## CAMK2A, Calcium/calmodulin-dependent protein kinase, Gallus gallus

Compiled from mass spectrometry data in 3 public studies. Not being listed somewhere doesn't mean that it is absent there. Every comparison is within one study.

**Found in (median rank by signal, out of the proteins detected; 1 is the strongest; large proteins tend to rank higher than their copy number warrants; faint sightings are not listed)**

- brain  no. 880 of 6300 (1 study)
- chondrogenic micromass culture  no. 1300 of 5900 (1 study)

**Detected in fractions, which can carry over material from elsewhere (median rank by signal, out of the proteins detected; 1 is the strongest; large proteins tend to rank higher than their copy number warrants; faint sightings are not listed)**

- pectoralis major muscle, sarcoplasmic reticulum  no. 340 of 1700 (1 study)

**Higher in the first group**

- day 15 vs day 1 of chondrogenic culture — chondrogenic micromass cultures from chicken embryonic limb bud chondroprogenitor cells — 5.5-fold (n=3)
- day 6 vs day 1 of chondrogenic culture — chondrogenic micromass cultures from chicken embryonic limb bud chondroprogenitor cells — 3.9-fold (n=3)